# ATP8 – ATP synthase protein 8, Mus musculus [A0A141CM32]

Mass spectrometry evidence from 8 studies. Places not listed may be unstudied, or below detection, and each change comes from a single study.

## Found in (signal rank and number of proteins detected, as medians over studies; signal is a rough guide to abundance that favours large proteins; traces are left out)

• Hepa 1-6 cells | no. 180 of 4500 (1 study)
• somites | no. 1600 of 7500 (1 study)
• anterior presomitic mesoderm | no. 1900 of 7500 (1 study)
• posterior presomitic mesoderm | no. 2200 of 7400 (1 study)
• fibroblasts | no. 3500 of 7900 (1 study)
• thalamus | no. 4100 of 8800 (1 study)
• brain | no. 3900 of 7600 (1 study)
• prefrontal cortex | no. 3700 of 6200 (1 study)
• testis | no. 3700 of 5900 (1 study)

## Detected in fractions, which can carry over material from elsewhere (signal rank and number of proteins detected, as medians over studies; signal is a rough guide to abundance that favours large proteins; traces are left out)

• striatum, synaptosomes | no. 500 of 7800 (1 study)